# Zpr1 Zinc finger protein ZPR1, Mus musculus [Q62384]

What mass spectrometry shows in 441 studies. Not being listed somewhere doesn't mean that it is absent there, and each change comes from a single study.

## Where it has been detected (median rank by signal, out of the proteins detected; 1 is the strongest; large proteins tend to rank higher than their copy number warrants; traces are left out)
* CGR8 cells: no. 230 of 6000 (1 study)
* activated CD4+ T cells: no. 510 of 4600 (2 studies, 480 to 530)
* MIN6 cells: no. 990 of 8300 (1 study)
* NSC-34 cells: no. 880 of 6300 (1 study)
* Renca cells: no. 340 of 920 (1 study)
* activated splenocytes: no. 880 of 5000 (1 study)
* lung fibroblasts: no. 1000 of 7100 (1 study)
* mast cells: no. 1000 of 6600 (1 study)
* B16-F10 cells: no. 1200 of 7400 (1 study)
* naive CD4+ T cells: no. 910 of 4200 (2 studies, 790 to 1000)
* pluripotent stem cells: no. 1200 of 7000 (1 study)
* BV-2 cells: no. 1100 of 6100 (4 studies, 610 to 1900)
* morula: no. 950 of 4300 (2 studies, 900 to 1000)
* BMA3.1A7 cells: no. 1100 of 5500 (1 study)
* E0771 cells: no. 1100 of 6000 (1 study)
* mini-oocytes: no. 1200 of 6000 (1 study)
* N9 microglia: no. 1200 of 6300 (1 study)
* Ba/F3 cells: no. 1000 of 4900 (3 studies, 930 to 1300)
* neuroblastoma tumor: no. 1400 of 8200 (2 studies)
* renal proximal tubule cells: no. 710 of 2000 (1 study)
* LLC cells: no. 1200 of 5500 (1 study)
* activated B cells: no. 1400 of 7800 (2 studies, 900 to 2000)
* RAW264.7 cells: no. 1100 of 4900 (5 studies, 490 to 1800)
* ML-1 cells: no. 1400 of 7100 (1 study)
* muscle stem cells: no. 1400 of 6900 (1 study)
* lineage-negative bone marrow cells: no. 1100 of 4000 (1 study)
* Th2 cells: no. 1500 of 7200 (2 studies, 790 to 2200)
* Pfa1 cells: no. 1100 of 4100 (1 study)
* cytotoxic T cells: no. 1400 of 6600 (5 studies, 1200 to 1700)
* CD8+ T cells: no. 1500 of 6500 (15 studies, middle half 1200 to 1900)
* mammary tumor cells: no. 940 of 2700 (1 study)
* induced regulatory T cells: no. 1100 of 3800 (1 study)
* spermatogonia: no. 1400 of 5900 (2 studies, 1400 to 1500)
* preCFU-E bone marrow progenitors: no. 1200 of 4400 (1 study)
* Hoxb8 progenitor cells: no. 1300 of 4800 (1 study)
* full-grown oocytes: no. 1200 of 4200 (1 study)
* Neuro-2a cells: no. 1600 of 6900 (3 studies, 1500 to 3000)
* embryo: no. 1500 of 5700 (1 study)
* blood progenitor cells: no. 1800 of 8300 (1 study)
* gastruloids: no. 1400 of 5000 (1 study)
* spermatocytes: no. 1700 of 7000 (1 study)
* embryonic stem cells: no. 1400 of 5000 (24 studies, middle half 1100 to 1600)
* B16 cells: no. 1500 of 5600 (1 study)
* neocortex: no. 1400 of 5100 (1 study)
* NIH-3T3 cells: no. 1500 of 5300 (6 studies, 1300 to 2900)
* pancreatic cancer cells: no. 1700 of 7100 (1 study)
* 8-cell embryo: no. 1300 of 3900 (2 studies, 1200 to 1400)
* hepatocytes: no. 1500 of 5300 (4 studies, 860 to 2200)
* head: no. 1600 of 5800 (1 study)
* CLU177 cells: no. 1400 of 4100 (1 study)
* skin fibroblasts: no. 1600 of 5400 (1 study)
* cortical astrocytes: no. 1700 of 6500 (1 study)
* preMegE bone marrow progenitors: no. 1400 of 4200 (1 study)
* MH22a cells: no. 1800 of 6300 (1 study)
* retinal progenitor cells: no. 1500 of 4700 (1 study)
* AML cells: no. 1700 of 5600 (1 study)
* lung adenocarcinoma cells: no. 1700 of 5500 (1 study)
* T cells: no. 1800 of 6800 (2 studies, 1400 to 2200)
* IMG microglial cells: no. 2000 of 7700 (2 studies, 1500 to 2400)
* posterior presomitic mesoderm: no. 2000 of 7400 (1 study)
* blastocyst: no. 1500 of 4400 (3 studies, 850 to 2200)
* somites: no. 2000 of 7500 (1 study)
* MPC3 cells: no. 1200 of 2500 (1 study)
* liver sinusoidal endothelial cells: no. 1900 of 6500 (1 study)
* embryonic fibroblasts: no. 1900 of 6400 (21 studies, middle half 1600 to 2500)
* intestine: no. 2100 of 7600 (3 studies, 1900 to 3300)
* immortalized bone marrow-derived macrophages: no. 1600 of 4400 (5 studies, 1200 to 3000)
* J774A.1 cells: no. 1900 of 5900 (1 study)
* small cell lung cancer cells: no. 1800 of 5700 (1 study)
* primary myoblasts: no. 1900 of 6000 (1 study)
* cortical neurons (Mus musculus with West Nile virus): no. 1700 of 4800 (1 study)
* anterior presomitic mesoderm: no. 2100 of 7500 (1 study)
* pre-B cells: no. 1400 of 3000 (2 studies, 1200 to 1500)
* LM3 cells: no. 1900 of 5800 (1 study)
* CD4+ T cells: no. 2100 of 7100 (7 studies, 1600 to 3000)
* Th17 cells: no. 1700 of 4600 (2 studies, 1400 to 2000)
* reticulocytes: no. 1300 of 2500 (1 study)
* natural killer cells: no. 1700 of 4600 (2 studies, 1500 to 1900)
* pancreatic cancer organoids: no. 1800 of 5100 (1 study)
* B cells: no. 2100 of 6800 (2 studies, 1700 to 2500)
* hippocampal CA pyramidal cell layer: no. 1600 of 3800 (1 study)
* immortalized macrophages: no. 1500 of 3400 (2 studies, 840 to 2200)
* thymus: no. 2300 of 7800 (3 studies, 2000 to 2500)
* spleen: no. 2200 of 7000 (10 studies, middle half 1700 to 2700)
* ovary: no. 2200 of 6900 (2 studies, 1400 to 3000)
* MutuDC cells: no. 2100 of 6400 (1 study)
* embryonic cerebral cortex: no. 2100 of 6200 (2 studies, 2000 to 2300)
* lymph node T cells: no. 2300 of 7000 (1 study)
* C2C12 cells: no. 2100 of 6100 (2 studies, 2100 to 2200)
* hematopoietic stem cells: no. 1900 of 5100 (2 studies, 1000 to 2800)
* RAW264.7 cells (Mus musculus with Streptococcus suis): no. 1400 of 2800 (1 study)
* osteoclasts: no. 1600 of 3400 (1 study)
* podocytes: no. 2400 of 7400 (1 study)
* spinal cord neural stem cells: no. 2000 of 5400 (1 study)
* tenocytes: no. 2200 of 6200 (1 study)
* femur: no. 2200 of 6200 (1 study)
* peritoneal macrophages: no. 2300 of 6800 (1 study)
* bone marrow-derived macrophages: no. 2000 of 5100 (9 studies, middle half 1800 to 2200)
* KPK cells: no. 1700 of 3700 (1 study)
* dorsal root ganglion: no. 2500 of 7900 (3 studies, 2100 to 3700)
* fibroblasts: no. 2300 of 6400 (2 studies, 2100 to 2400)
* lung tumor-derived cells: no. 1200 of 1800 (1 study)
* embryo head: no. 2500 of 7400 (1 study)
* oocytes: no. 1800 of 3600 (4 studies, 500 to 2400)
* dentate gyrus granule cell layer: no. 1800 of 3700 (1 study)
* pericytes: no. 2100 of 5000 (1 study)
* leukemia stem cells: no. 2300 of 6100 (2 studies, 2100 to 2400)
* spleen T cells: no. 1700 of 3300 (1 study)
* colon: no. 2500 of 7500 (5 studies, 1700 to 4400)
* iKras PDAC cells: no. 2100 of 5100 (1 study)
* muscle satellite cells: no. 1600 of 2700 (1 study)
* colon epithelial cells: no. 2500 of 6800 (3 studies, 1600 to 3200)
* preosteoclasts: no. 2200 of 5600 (1 study)
* jejunum: no. 2500 of 6700 (2 studies, 2400 to 2500)
* AML12 cells: no. 1900 of 4100 (3 studies, 1600 to 2500)
* Hepa 1-6 cells: no. 2700 of 7800 (1 study)
* NCU10K cells: no. 1800 of 3600 (1 study)
* brown adipose tissue: no. 2300 of 5600 (4 studies, 1600 to 4600)
* peripheral nerve: no. 1700 of 2900 (1 study)
* naive CD8+ T cells: no. 2100 of 4700 (2 studies, 1600 to 2600)
* pancreatic epithelial cells: no. 2300 of 5400 (1 study)
* testis: no. 2500 of 6600 (6 studies, 1600 to 3600)
* bone marrow-derived dendritic cells: no. 1800 of 3200 (1 study)
* spleen B cells: no. 2400 of 5900 (2 studies, 2300 to 2600)
* lung tumor: no. 2200 of 5000 (2 studies, 1900 to 2600)
* pancreas: no. 2700 of 7400 (2 studies, 2200 to 3300)
* late 2-cell embryo: no. 2300 of 5200 (2 studies, 1500 to 3100)
* cortical neurons: no. 2500 of 6200 (4 studies, 1800 to 3400)
* pelvis: no. 2500 of 6100 (1 study)
* activated T cells: no. 1500 of 2300 (1 study)
* round spermatids: no. 2500 of 6100 (2 studies, 2400 to 2700)
* cortical cultures (Mus musculus with Human alphaherpesvirus 1): no. 2100 of 4100 (1 study)
* lens: no. 1800 of 3200 (1 study)
* primary hepatocytes: no. 2300 of 4900 (2 studies, 1500 to 3100)
* oocytes and preimplantation embryos: no. 1700 of 2600 (1 study)
* Hoxb8-derived macrophages: no. 2400 of 5100 (2 studies, 2000 to 2800)
* hematopoietic progenitor cells: no. 2700 of 6600 (1 study)
* cortical cultures: no. 2200 of 4200 (1 study)
* forearm bone: no. 2700 of 6400 (1 study)
* bone marrow: no. 2900 of 7600 (2 studies)
* spinal cord stem cell cultures: no. 2300 of 4900 (1 study)
* mIMCD-3 cells: no. 2400 of 5100 (2 studies)
* bone marrow pro/pre-B cells: no. 2200 of 4200 (1 study)
* bEnd.3 cells: no. 2500 of 5300 (2 studies, 2400 to 2600)
* cancer-associated fibroblasts: no. 2500 of 5500 (1 study)
* heart left ventricle: no. 2300 of 4600 (2 studies, 1800 to 2800)
* peritoneal mast cells: no. 2300 of 4700 (1 study)
* hepatoma cells: no. 3200 of 8600 (1 study)
* left atrium: no. 2500 of 5500 (1 study)
* macrophages: no. 2600 of 5500 (2 studies, 2400 to 2700)
* peritoneal exudate cells: no. 2400 of 4700 (1 study)
* retina: no. 2900 of 6800 (2 studies, 2200 to 3500)
* 3T3-L1 adipocytes: no. 1900 of 3000 (1 study)
* pancreatic islets: no. 3000 of 7200 (4 studies, 1800 to 5200)
* liver: no. 2600 of 5500 (53 studies, middle half 2100 to 3000)
* sublingual gland: no. 2200 of 3900 (1 study)
* cultured microglia: no. 3000 of 7000 (1 study)
* fetal liver HSPCs: no. 2200 of 3800 (1 study)
* heart: no. 2500 of 4800 (12 studies, middle half 2000 to 3200)
* right ventricle: no. 2600 of 5100 (1 study)
* kidney: no. 3000 of 6600 (13 studies, middle half 2700 to 3400)
* alveolar macrophages: no. 2300 of 4000 (1 study)
* right atrium: no. 2700 of 5500 (1 study)
* splenic red pulp macrophages: no. 3000 of 6400 (1 study)
* MII oocytes: no. 2700 of 5200 (2 studies, 1900 to 3500)
* marginal zone B cells: no. 2600 of 4900 (1 study)
* splenic marginal zone B cells: no. 2600 of 4900 (1 study)
* late 1-cell embryo: no. 2700 of 5200 (2 studies, 1900 to 3600)
* epididymal white adipose tissue: no. 3000 of 6200 (3 studies, 2800 to 3400)
* diaphragm: no. 3000 of 6100 (1 study)
* sciatic nerve: no. 3100 of 6400 (5 studies, 1500 to 3500)
* paw skin: no. 3200 of 6900 (2 studies, 2700 to 3600)
* kidney medullary cells: no. 2500 of 4200 (1 study)
* inhibitory forebrain neurons: no. 2400 of 3800 (1 study)
* hippocampus: no. 3200 of 6600 (11 studies, middle half 3000 to 4000)
* bone marrow monocytes: no. 2500 of 4100 (1 study)
* thalamus: no. 3700 of 8800 (1 study)
* glomerulus: no. 3100 of 6200 (2 studies, 2500 to 3600)
* submandibular gland: no. 2500 of 3900 (1 study)
* liver endothelial cells: no. 2500 of 4100 (1 study)
* blood basophils: no. 2400 of 3700 (1 study)
* small intestine: no. 3100 of 6000 (2 studies, 3000 to 3100)
* gonadal white adipocytes: no. 3500 of 7600 (1 study)
* T-cell blasts: no. 2600 of 4100 (1 study)
* aorta: no. 2800 of 4800 (1 study)
* hypothalamus: no. 3200 of 6300 (3 studies, 2300 to 3300)
* striatum: no. 3500 of 7200 (4 studies, 2900 to 5000)
* skeletal muscle: no. 2500 of 3800 (5 studies, 2000 to 3100)
* microglia: no. 3400 of 6700 (6 studies, 2600 to 4900)
* cerebellum: no. 3400 of 6600 (3 studies, 3100 to 4100)
* large intestine: no. 3600 of 7300 (1 study)
* neural stem cells: no. 2600 of 4000 (3 studies, 1700 to 2700)
* gonadal adipose tissue: no. 3400 of 6400 (1 study)
* astrocytes: no. 3500 of 6800 (2 studies, 2600 to 4400)
* intestinal organoids: no. 3100 of 5300 (2 studies, 2900 to 3300)
* left ventricle: no. 3100 of 5100 (2 studies, 2600 to 3500)
* cerebral cortex: no. 3500 of 6800 (7 studies, 3300 to 5000)
* calvarial osteoblasts: no. 3000 of 4800 (1 study)
* MEF cells: no. 3200 of 5100 (1 study)
* brain: no. 3600 of 6700 (18 studies, middle half 3400 to 4400)
* forebrain: no. 3900 of 7600 (1 study)
* hippocampal neurons: no. 3800 of 7300 (2 studies, 3300 to 4400)
* stomach: no. 3900 of 7700 (3 studies, 3700 to 3900)
* spinal cord macrophages: no. 4200 of 8400 (1 study)
* subcutaneous white adipose tissue: no. 3600 of 6100 (3 studies, 3200 to 3800)
* colon epithelium (Mus musculus with Citrobacter rodentium): no. 3600 of 6300 (1 study)
* lung: no. 3700 of 6600 (11 studies, middle half 2300 to 4400)
* glomeruli: no. 4600 of 9700 (1 study)
* thoracic aorta: no. 4100 of 7900 (1 study)
* Paneth cells: no. 3200 of 4600 (1 study)
* midbrain: no. 3400 of 5100 (1 study)
* γδT17 cells: no. 3900 of 6100 (1 study)
* nucleus accumbens: no. 3700 of 5400 (1 study)
* kidney tubules: no. 3900 of 6100 (2 studies, 3800 to 3900)
* prefrontal cortex: no. 4000 of 6200 (3 studies, 2700 to 4100)
* cortex: no. 4100 of 6700 (1 study)
* visceral adipose tissue: no. 4900 of 8700 (1 study)
* intestinal epithelial cells: no. 4500 of 7300 (1 study)
* primary neurons: no. 5000 of 9200 (1 study)
* mammary xenograft tumor (Homo sapiens with Mus musculus): no. 4800 of 8100 (1 study)
* subcutaneous adipose tissue: no. 5000 of 8700 (1 study)
* cardiac outflow tract: no. 4300 of 6200 (1 study)
* adipose tissue: no. 4600 of 6500 (1 study)
* kidney glomerulus: no. 6100 of 8800 (1 study)

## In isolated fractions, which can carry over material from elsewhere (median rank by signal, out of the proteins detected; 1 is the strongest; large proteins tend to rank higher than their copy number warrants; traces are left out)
* brain endothelial cells, extracellular vesicles: no. 920 of 4900 (1 study)
* mesothelial cells, cytosol: no. 930 of 4200 (1 study)
* bone marrow, cytoplasm: no. 1300 of 7300 (1 study)
* stem cells, chromatin: no. 1100 of 4300 (1 study)
* MH-S cells, extracellular vesicles: no. 1200 of 4300 (1 study)
* C2C12 cells, cytoplasm: no. 1700 of 6900 (1 study)

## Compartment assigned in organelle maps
* cytosol: E14TG2a cells

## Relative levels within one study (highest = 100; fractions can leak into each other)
* morula 100, 8-cell embryo 72, blastocyst 60, 4-cell embryo 60, down to MII oocytes 40
* BV-2 cells 100, cultured microglia 38, microglia 37
* liver 100, kidney 76, bone marrow 65, small intestine 63, down to lung 34
* sciatic nerve 100, dorsal root ganglion 86, paw skin 80, dorsal spinal cord 40
* fractions of neural stem cells: cytosol 100, whole 52, nucleus 19

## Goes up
* LPS + IL-4 stimulation vs naive, in primary B cells from mouse lymph nodes, activated in culture: 3× (n=3)
* activated vs naive, in primary B cells from mouse lymph nodes: 2.4× (n=3)
* LPS and IL-4 (24 h) vs naive, in CD19+ B cells sorted from lymph nodes of adult C57BL/6 mice: 1.8× (n=3)
* anti-IgM (40 h) vs naive, in B cells purified from lymph nodes of adult C57BL/6 mice: 2× (n=3)
* anti-IgM + anti-CD40 (40 h) vs naive, in B cells purified from lymph nodes of adult C57BL/6 mice: 2.2× (n=3)
* anti-IgM + anti-CD40 + IL-4 (40 h) vs naive, in B cells purified from lymph nodes of adult C57BL/6 mice: 1.9× (n=3)
* anti-IgM + IL-4 (40 h) vs naive, in B cells purified from lymph nodes of adult C57BL/6 mice: 1.5× (n=3)
* day 3 vs day 0 of reprogramming, CYLD-deficient, in mouse embryonic fibroblasts and early iPSC colonies during reprogramming with Yamanaka factors: 1.8× (n=3)
* medium from Atg7 knockout adipocytes vs medium from wild type adipocytes, both on high-fat diet, in medium conditioned for 24 h by gonadal white adipose tissue adipocytes from high-fat-diet-fed mice: 1.8× (n=4)
* heterozygous Chchd10 mutant knock-in vs wild type, in heart tissue of mice: 1.4× (n=4)
* LPS (6 h) vs untreated, in immortalized mouse macrophages (wild type): 1.7× (n=3)
* high-fat diet-induced obesity vs chow-fed control, in inguinal white adipose tissue of adult male C57BL/6J mice: 1.9× (n=5)
* wild-type Citrobacter rodentium infection vs uninfected, in intestinal epithelial cells isolated from the colon of mice: 1.3× (n=2)
* Foxn1 overexpression vs GFP control, both in hypoxia, in cultured mouse keratinocytes co-cultured with dermal fibroblasts: 1.6×
* hepatocyte-specific HyD-LIR-Venus expression (Alb-Cre) vs HyD-LIR flox/flox control without Cre, in livers of 5-week-old HyD-LIR flox/flox mice: 1.7×
* hepatocyte Tsc1 knockout with RagA GTP vs wild type, in livers of adult female mice after 24 h fasting: 1.7× (n=4)
* liver-specific Lonp1 knockout vs wild type, in liver of mice: 2.6× (n=3)
* hepatocyte-specific Atg7 knockout vs control, in cytoplasmic fraction of livers from 3-month-old C57BL/6 mice: 2.1×
* hepatocyte Atg7 knockout with p62 S351A vs control, in cytoplasmic fraction of livers from 3-month-old C57BL/6 mice: 1.6×
* lean-mouse adipocyte EVs (SEC) vs vehicle, in SILAC heavy-labelled mouse MIN6 insulinoma cells: 1.7× (n=4)
* lean-mouse adipocyte EVs (ultracentrifugation) vs vehicle, in SILAC heavy-labelled mouse MIN6 insulinoma cells: 1.8× (n=4)
* obese-mouse adipocyte EVs (ultracentrifugation) vs vehicle, in SILAC heavy-labelled mouse MIN6 insulinoma cells: 1.7× (n=4)
* 24 h activation with anti-CD3/CD28 vs resting, young mice, in naive CD4+ T cells purified from spleens of mice: 2.5× (n=3)

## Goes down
* trametinib plus nintedanib (7 days) vs untreated, in secreted proteins in concentrated culture supernatant of mouse 9091 pancreatic cancer cells: 1.8× (n=3)
* Myc knockout vs control, in splenic follicular B cells from mice, sorted and activated in culture with anti-IgM and IL-4 for 24 h: 1.5× (n=3)
* Compound 27 Elovl1 inhibitor (7 days) vs vehicle, in membrane fraction of bone marrow cells from INR leukemic mice co-cultured with bone marrow endothelial cells: 1.9× (n=3)
* 4 weeks vs 1 week of age, in brain of C57BL/6J mice: 2× (n=9)
* CYLD-deficient vs wild-type, day 3 of reprogramming, in mouse embryonic fibroblasts and early iPSC colonies during reprogramming with Yamanaka factors: 3.1× (n=3)
* CYLD-deficient vs wild-type, day 4 of reprogramming, in mouse embryonic fibroblasts and early iPSC colonies during reprogramming with Yamanaka factors: 2.2× (n=3)
* 96 h vs 0 h, in mouse embryonic stem cell-derived gastruloids: 1.5× (n=3)
* 120 h vs 0 h, in mouse embryonic stem cell-derived gastruloids: 1.5× (n=3)
* day 4 neutrophils vs day 0 progenitors, control cells, in neutrophils differentiated from mouse Hoxb8 cells for 4 days vs mouse Hoxb8 cell-derived progenitors, before differentiation: 5.6× (n=3)
* p62 S351A knock-in vs p62 wild type, both with hepatocyte Atg7 knockout, in cytoplasmic fraction of livers from 3-month-old C57BL/6 mice: 1.7×
* p62 T352A knock-in vs p62 wild type, both with hepatocyte Atg7 knockout, in cytoplasmic fraction of livers from 3-month-old C57BL/6 mice: 2×
* 32 °C vs 37 °C, both in 350 mOsm/l medium, in quiescent primary lung fibroblasts from mice, grown to confluence in culture: 1.6× (n=2)
* 24 h 2D culture of primary hepatocytes vs whole liver, in primary hepatocytes isolated from liver of adult male C57BL/6NTac mice and 2D-cultured vs liver of adult male C57BL/6NTac mice: 2.5× (n=8)

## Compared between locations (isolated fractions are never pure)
* MoVes vs large EVs, in extracellular vesicles from mouse 4T1 breast cancer cells: 1.5× lower (n=3)
* dorsal spinal cord vs dorsal root ganglia, in Mus musculus: 2.1× lower (n=6)
* RFP-positive vs reporter-negative cells, in FACS-sorted cells from mouse embryonic stem cell-derived gastruloids: 1.6× lower (n=3)
* kidney vs brain, in Mus musculus: 1.3× higher (n=2)
* kidney vs liver, ZT4, in Mus musculus nuclear extract: 1.9× higher (n=3)
* liver vs brain, in Mus musculus: 1.5× higher (n=2)
* nucleus vs whole cell input, in mouse neural stem cells: 2.7× lower (n=4)
* nucleus vs cytosol, in mouse neural stem cells: 5.3× lower (n=4)
* TIS vs parental cell lysate, in Mus musculus T-cell blasts: 3× higher (n=3)